SMS Spermine synthase in Sus scrofa

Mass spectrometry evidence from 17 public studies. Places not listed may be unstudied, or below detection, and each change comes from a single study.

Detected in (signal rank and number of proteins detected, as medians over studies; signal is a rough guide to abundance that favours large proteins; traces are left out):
- kidney — rank 340 of 3300 (1 study)
- endometrium — rank 460 of 5100 (1 study)
- skeletal muscle — rank 600 of 3000 (1 study)
- cerebral cortex — rank 990 of 4600 (1 study)
- pancreatic ductal organoids — rank 1500 of 8300 (1 study)
- breast — rank 960 of 2200 (1 study)
- liver — rank 1600 of 5600 (1 study)
- jejunum — rank 780 of 1300 (1 study)
- heart left ventricle — rank 1300 of 3500 (1 study)
- jejunum (Sus scrofa domesticus with Porcine epidemic diarrhea virus) — rank 780 of 1300 (1 study)
- caudate nucleus — rank 1600 of 5100 (1 study)
- jejunum — rank 1400 of 3500 (1 study)
- longissimus dorsi muscle — rank 1700 of 5100 (1 study)
- pancreas — rank 2000 of 6500 (2 studies, 1900 to 2200)
- artery — rank 1200 of 2100 (1 study)
- ileum — rank 1600 of 3300 (1 study)
- anterior pituitary cells — rank 2500 of 6400 (1 study)
- distal colon — rank 1800 of 3200 (1 study)
- peripheral blood mononuclear cells — rank 1700 of 2800 (1 study)
- lung — rank 2600 of 6100 (1 study)

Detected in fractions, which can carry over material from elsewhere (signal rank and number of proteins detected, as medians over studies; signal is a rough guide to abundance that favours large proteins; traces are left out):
- kidney, cytosol — rank 220 of 1600 (1 study)